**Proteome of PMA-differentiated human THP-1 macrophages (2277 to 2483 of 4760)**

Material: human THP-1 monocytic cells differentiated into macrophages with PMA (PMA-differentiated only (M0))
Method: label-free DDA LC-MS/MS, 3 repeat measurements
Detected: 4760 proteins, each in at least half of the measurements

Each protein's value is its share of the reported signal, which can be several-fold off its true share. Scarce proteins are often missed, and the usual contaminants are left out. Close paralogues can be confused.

NTPCR (Cancer-related nucleoside-triphosphatase): 26 ppm; IFIH1 (Interferon-induced helicase C domain-containing protein 1): 26 ppm; MRPL49 (Large ribosomal subunit protein mL49): 26 ppm; NKRF (NF-kappa-B-repressing factor): 25 ppm; COG4 (Conserved oligomeric Golgi complex subunit 4): 25 ppm; PAIP2 (Polyadenylate-binding protein-interacting protein 2): 25 ppm; DDRGK1 (DDRGK domain-containing protein 1): 25 ppm; GNAS (Guanine nucleotide-binding protein G(s) subunit alpha isoforms XLas): 25 ppm; NSMAF (Protein FAN): 25 ppm; PLSCR1 (Phospholipid scramblase 1): 25 ppm; NUP107 (Nuclear pore complex protein Nup107): 25 ppm; NDUFS6 (NADH dehydrogenase [ubiquinone] iron-sulfur protein 6, mitochondrial): 25 ppm; CDC73 (Parafibromin): 25 ppm; FGR (Tyrosine-protein kinase Fgr): 25 ppm; RENBP (N-acylglucosamine 2-epimerase): 25 ppm; MCEMP1 (Mast cell-expressed membrane protein 1): 25 ppm; RBM6 (RNA-binding protein 6): 25 ppm; NDUFA8 (NADH dehydrogenase [ubiquinone] 1 alpha subcomplex subunit 8): 25 ppm; EMC2 (ER membrane protein complex subunit 2): 25 ppm; PLEKHA2 (Pleckstrin homology domain-containing family A member 2): 25 ppm; POGZ (Pogo transposable element with ZNF domain): 25 ppm; DCP1A (mRNA-decapping enzyme 1A): 25 ppm; MRPL19 (Large ribosomal subunit protein bL19m): 25 ppm.
IRF3 (Interferon regulatory factor 3): 25 ppm; DENND4B (DENN domain-containing protein 4B): 25 ppm; CLIP1 (CAP-Gly domain-containing linker protein 1): 25 ppm; AP1S2 (AP-1 complex subunit sigma-2): 25 ppm; TIA1 (Cytotoxic granule associated RNA binding protein TIA1): 25 ppm; UBXN4 (UBX domain-containing protein 4): 25 ppm; MPP1 (55 kDa erythrocyte membrane protein): 25 ppm; GNAQ (Guanine nucleotide-binding protein G(q) subunit alpha): 25 ppm; MAP7D1 (MAP7 domain-containing protein 1): 25 ppm; ENOPH1 (Enolase-phosphatase E1): 25 ppm; CSNK1A1 (Casein kinase I isoform alpha): 25 ppm; MRPL2 (Large ribosomal subunit protein uL2m): 25 ppm; SEL1L (Protein sel-1 homolog 1): 25 ppm; NISCH (Nischarin): 25 ppm; MAK16 (Protein MAK16 homolog): 25 ppm; YARS2 (Tyrosine--tRNA ligase, mitochondrial): 25 ppm; SMAP (Small acidic protein): 25 ppm; MRPS27 (Small ribosomal subunit protein mS27): 25 ppm; THOC3 (THO complex subunit 3): 25 ppm; STAT6 (Signal transducer and activator of transcription 6): 25 ppm; LSM14A (Protein LSM14 homolog A): 25 ppm; TFCP2 (Alpha-globin transcription factor CP2): 25 ppm; MOV10 (Helicase MOV-10): 25 ppm.
PAIP1 (Polyadenylate-binding protein-interacting protein 1): 25 ppm; ADAM17 (Disintegrin and metalloproteinase domain-containing protein 17): 25 ppm; CASP3 (Caspase-3): 25 ppm; DCTN3 (Dynactin subunit 3): 24 ppm; STK26 (Serine/threonine-protein kinase 26): 24 ppm; UBE2Q1 (Ubiquitin-conjugating enzyme E2 Q1): 24 ppm; ELP1 (Elongator complex protein 1): 24 ppm; ASPSCR1 (Tether containing UBX domain for GLUT4): 24 ppm; DNAJC10 (DnaJ homolog subfamily C member 10): 24 ppm; MYADM (Myeloid-associated differentiation marker): 24 ppm; SPI1 (Transcription factor PU.1): 24 ppm; STAU1 (Double-stranded RNA-binding protein Staufen homolog 1): 24 ppm; TOR1AIP2 (Torsin-1A-interacting protein 2): 24 ppm; NCF1 (Neutrophil cytosol factor 1): 24 ppm; GOLPH3 (Golgi phosphoprotein 3): 24 ppm; APOOL (MICOS complex subunit MIC27): 24 ppm; VPS4A (Vacuolar protein sorting-associated protein 4A): 24 ppm; HGH1 (Protein HGH1 homolog): 24 ppm; CCDC124 (Coiled-coil domain-containing protein 124): 24 ppm; S100A16 (Protein S100-A16): 24 ppm; HERC4 (Probable E3 ubiquitin-protein ligase HERC4): 24 ppm; RPS27L (Ribosomal protein eS27-like): 24 ppm; SUMO1 (Small ubiquitin-related modifier 1): 24 ppm.
RASA2 (Ras GTPase-activating protein 2): 24 ppm; REPS1 (RalBP1-associated Eps domain-containing protein 1): 24 ppm; MSR1 (Macrophage scavenger receptor types I and II): 24 ppm; TRAPPC8 (Trafficking protein particle complex subunit 8): 24 ppm; DPP9 (Dipeptidyl peptidase 9): 24 ppm; HYI (Putative hydroxypyruvate isomerase): 24 ppm; SMS (Spermine synthase): 24 ppm; IRAG2 (Inositol 1,4,5-triphosphate receptor associated 2): 24 ppm; ZC3H18 (Zinc finger CCCH domain-containing protein 18): 24 ppm; BAG2 (BAG family molecular chaperone regulator 2): 24 ppm; ATP5ME (ATP synthase F(0) complex subunit e, mitochondrial): 24 ppm; PTDSS1 (Phosphatidylserine synthase 1): 24 ppm; PHC2 (Polyhomeotic-like protein 2): 24 ppm; SP100 (Nuclear autoantigen Sp-100): 24 ppm; RAB5B (Ras-related protein Rab-5B): 24 ppm; THOC5 (THO complex subunit 5): 24 ppm; NDUFS8 (NADH dehydrogenase [ubiquinone] iron-sulfur protein 8, mitochondrial): 24 ppm; STAM2 (Signal transducing adapter molecule 2): 24 ppm; PDLIM2 (PDZ and LIM domain protein 2): 23 ppm; SMPD2 (Sphingomyelin phosphodiesterase 2): 23 ppm; FXN (Frataxin, mitochondrial): 23 ppm; RNMT (mRNA cap guanine-N(7) methyltransferase): 23 ppm; KRI1 (Protein KRI1 homolog): 23 ppm.
CTCF (Transcriptional repressor CTCF): 23 ppm; NDUFS4 (NADH dehydrogenase [ubiquinone] iron-sulfur protein 4, mitochondrial): 23 ppm; STK38L (Serine/threonine-protein kinase 38-like): 23 ppm; PGM1 (Phosphoglucomutase-1): 23 ppm; RBM10 (RNA-binding protein 10): 23 ppm; UBE2J1 (Ubiquitin-conjugating enzyme E2 J1): 23 ppm; GABPA (GA-binding protein alpha chain): 23 ppm; RRAS (Ras-related protein R-Ras): 23 ppm; NUP85 (Nuclear pore complex protein Nup85): 23 ppm; EXOSC6 (Exosome complex component MTR3): 23 ppm; PSMB5 (Proteasome subunit beta type-5): 23 ppm; NELFE (Negative elongation factor E): 23 ppm; SLC30A1 (Proton-coupled zinc antiporter SLC30A1): 23 ppm; AKT1 (RAC-alpha serine/threonine-protein kinase): 23 ppm; UFD1 (Ubiquitin recognition factor in ER-associated degradation protein 1): 23 ppm; KGD4 (Alpha-ketoglutarate dehydrogenase component 4): 23 ppm; MARK2 (Serine/threonine-protein kinase MARK2): 23 ppm; PARP9 (Protein mono-ADP-ribosyltransferase PARP9): 23 ppm; ACAA1 (3-ketoacyl-CoA thiolase, peroxisomal): 23 ppm; RPRD2 (Regulation of nuclear pre-mRNA domain-containing protein 2): 23 ppm; GPX4 (Phospholipid hydroperoxide glutathione peroxidase GPX4): 23 ppm; DERPC (Decreased expression in renal and prostate cancer protein): 23 ppm; ABCF3 (ATP-binding cassette sub-family F member 3): 23 ppm.
SPR (Sepiapterin reductase): 23 ppm; NCBP2 (Nuclear cap-binding protein subunit 2): 23 ppm; APPL1 (DCC-interacting protein 13-alpha): 23 ppm; SEPTIN6 (Septin-6): 23 ppm; LANCL1 (Glutathione S-transferase LANCL1): 23 ppm; RB1 (Retinoblastoma-associated protein): 23 ppm; NIP7 (60S ribosome subunit biogenesis protein NIP7 homolog): 23 ppm; NHLRC2 (NHL repeat-containing protein 2): 23 ppm; ARL6IP1 (ADP-ribosylation factor-like protein 6-interacting protein 1): 23 ppm; PPIL3 (Peptidyl-prolyl cis-trans isomerase-like 3): 23 ppm; AKAP13 (A-kinase anchor protein 13): 23 ppm; RPAP3 (RNA polymerase II-associated protein 3): 22 ppm; MRPL45 (Large ribosomal subunit protein mL45): 22 ppm; PMVK (Phosphomevalonate kinase): 22 ppm; CYP51A1 (Lanosterol 14-alpha demethylase): 22 ppm; CPD (Carboxypeptidase D): 22 ppm; FAHD1 (Oxaloacetate tautomerase FAHD1, mitochondrial): 22 ppm; FAM98A (Protein FAM98A): 22 ppm; CHMP3 (Charged multivesicular body protein 3): 22 ppm; GTF2B (Transcription initiation factor IIB): 22 ppm; ARHGEF7 (Rho guanine nucleotide exchange factor 7): 22 ppm; OGFRL1 (Opioid growth factor receptor-like protein 1): 22 ppm; ANKFY1 (Rabankyrin-5): 22 ppm.
CHCHD4 (Mitochondrial intermembrane space import and assembly protein 40): 22 ppm; GGPS1 (Geranylgeranyl pyrophosphate synthase): 22 ppm; ZEB2 (Zinc finger E-box-binding homeobox 2): 22 ppm; BCL7B (B-cell CLL/lymphoma 7 protein family member B): 22 ppm; SDF4 (45 kDa calcium-binding protein): 22 ppm; FKBP8 (Peptidyl-prolyl cis-trans isomerase FKBP8): 22 ppm; DOCK5 (Dedicator of cytokinesis protein 5): 22 ppm; RBM22 (Pre-mRNA-splicing factor RBM22): 22 ppm; CLNS1A (Methylosome subunit pICln): 22 ppm; PRP4K (Serine/threonine-protein kinase PRP4 homolog): 22 ppm; SMNDC1 (Survival of motor neuron-related-splicing factor 30): 22 ppm; BAG1 (BAG family molecular chaperone regulator 1): 22 ppm; NDUFB11 (NADH dehydrogenase [ubiquinone] 1 beta subcomplex subunit 11, mitochondrial): 22 ppm; CLASP2 (CLIP-associating protein 2): 22 ppm; PUS1 (Pseudouridylate synthase 1 homolog): 22 ppm; PMM2 (Phosphomannomutase 2): 22 ppm; PANX1 (Pannexin-1): 22 ppm; MICAL2 ([F-actin]-monooxygenase MICAL2): 22 ppm; ZFYVE16 (Zinc finger FYVE domain-containing protein 16): 22 ppm; GAMT (Guanidinoacetate N-methyltransferase): 22 ppm; TRAPPC3 (Trafficking protein particle complex subunit 3): 22 ppm; LEMD2 (LEM domain-containing protein 2): 22 ppm; SMARCB1 (SWI/SNF-related matrix-associated actin-dependent regulator of chromatin subfamily B member 1): 22 ppm.
MRPL4 (Large ribosomal subunit protein uL4m): 22 ppm; CARM1 (Histone-arginine methyltransferase CARM1): 22 ppm; DYNC1LI2 (Cytoplasmic dynein 1 light intermediate chain 2): 22 ppm; RRM1 (Ribonucleoside-diphosphate reductase large subunit): 22 ppm; WDR33 (pre-mRNA 3' end processing protein WDR33): 22 ppm; UAP1 (UDP-N-acetylhexosamine pyrophosphorylase): 22 ppm; PARP14 (Protein mono-ADP-ribosyltransferase PARP14): 22 ppm; DHCR24 (Delta(24)-sterol reductase): 22 ppm; PSMD5 (26S proteasome non-ATPase regulatory subunit 5): 22 ppm; RBM47 (RNA-binding protein 47): 22 ppm; MRPL39 (Large ribosomal subunit protein mL39): 22 ppm; ETNK1 (Ethanolamine kinase 1): 21 ppm; NEK7 (Serine/threonine-protein kinase Nek7): 21 ppm; CISD2 (CDGSH iron-sulfur domain-containing protein 2): 21 ppm; VPS16 (Vacuolar protein sorting-associated protein 16 homolog): 21 ppm; NUDT3 (Diphosphoinositol polyphosphate phosphohydrolase 1): 21 ppm; PAAF1 (Proteasomal ATPase-associated factor 1): 21 ppm; TNFAIP8L2 (Tumor necrosis factor alpha-induced protein 8-like protein 2): 21 ppm; COPS8 (COP9 signalosome complex subunit 8): 21 ppm; TWF1 (Twinfilin-1): 21 ppm; NUP88 (Nuclear pore complex protein Nup88): 21 ppm; MRPS23 (Small ribosomal subunit protein mS23): 21 ppm; GPX7 (Glutathione peroxidase 7): 21 ppm.
STRN3 (Striatin-3): 21 ppm; SLC17A5 (Sialin): 21 ppm; GGA1 (ADP-ribosylation factor-binding protein GGA1): 21 ppm; LNPEP (Leucyl-cystinyl aminopeptidase): 21 ppm; ABCD1 (ATP-binding cassette sub-family D member 1): 21 ppm; PTRH2 (Peptidyl-tRNA hydrolase 2, mitochondrial): 21 ppm; PRKRA (Interferon-inducible double-stranded RNA-dependent protein kinase activator A): 21 ppm; PARP10 (Protein mono-ADP-ribosyltransferase PARP10): 21 ppm; BRK1 (Protein BRICK1): 21 ppm; MAGED2 (Melanoma-associated antigen D2): 21 ppm; GTF3C5 (General transcription factor 3C polypeptide 5): 21 ppm; GCDH (Glutaryl-CoA dehydrogenase, mitochondrial): 21 ppm; EVI2B (Protein EVI2B): 21 ppm; PPP4C (Serine/threonine-protein phosphatase 4 catalytic subunit): 21 ppm; GLA (Alpha-galactosidase A): 21 ppm; POFUT1 (GDP-fucose protein O-fucosyltransferase 1): 21 ppm; MTX1 (Metaxin-1): 21 ppm; MAFF (Transcription factor MafF): 21 ppm; SNAP29 (Synaptosomal-associated protein 29): 21 ppm; NDUFB9 (NADH dehydrogenase [ubiquinone] 1 beta subcomplex subunit 9): 21 ppm; EGLN1 (Egl nine homolog 1): 21 ppm; DAP3 (Small ribosomal subunit protein mS29): 21 ppm; MRI1 (Methylthioribose-1-phosphate isomerase): 21 ppm.